== PR1_10 – Pathogenesis-related protein 1 in Zea mays [A0A317YDI2] ==

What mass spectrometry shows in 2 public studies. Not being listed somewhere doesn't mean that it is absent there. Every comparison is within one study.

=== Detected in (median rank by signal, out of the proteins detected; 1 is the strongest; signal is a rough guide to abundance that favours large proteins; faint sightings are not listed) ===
root [#630 of 5200 (1 study)]
callus [#400 of 1400 (1 study)]

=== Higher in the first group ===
callus induced in culture from immature zygotic embryos of maize Tuxpeño VS-535 vs immature zygotic embryos of maize Tuxpeño VS-535; callus induced from immature embryo (one month) vs immature embryo: quantified only in Callus from immature (n=3)
callus induced in culture from mature zygotic embryos of maize Tuxpeño VS-535 vs mature zygotic embryos of maize Tuxpeño VS-535; callus induced from mature embryo (one month) vs mature embryo: quantified only in Callus from mature (n=3)